## Insulin-like growth factor-binding protein 3 (IGFBP3), Equus caballus

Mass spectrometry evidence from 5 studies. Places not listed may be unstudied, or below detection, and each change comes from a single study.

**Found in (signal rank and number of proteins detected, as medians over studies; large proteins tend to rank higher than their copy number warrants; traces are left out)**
- blood serum  #20 of 66 (1 study)
- right atrium  #990 of 3000 (1 study)
- left atrium  #1200 of 3100 (1 study)
- superficial digital flexor tendon  #2100 of 4600 (1 study)
- left ventricle  #1800 of 2700 (1 study)

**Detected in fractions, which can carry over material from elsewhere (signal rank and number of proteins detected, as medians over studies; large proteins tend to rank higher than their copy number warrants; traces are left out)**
- blood plasma, depleted of abundant proteins  #190 of 930 (1 study)
- co-culture, culture medium  #170 of 600 (1 study)